XK-related protein (XKR4), Gallus gallus

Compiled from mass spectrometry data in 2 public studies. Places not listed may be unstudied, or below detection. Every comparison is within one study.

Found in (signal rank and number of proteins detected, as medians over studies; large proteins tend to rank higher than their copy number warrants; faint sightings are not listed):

  brain [no. 1800 of 6300 (1 study)]

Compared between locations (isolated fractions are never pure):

  migrasomes (collagen) vs cell body — Gallus gallus embryo cells — 6.5× higher (n=3)
  migrasomes (trypsin) vs cell body — Gallus gallus embryo cells — 4.5× higher (n=2)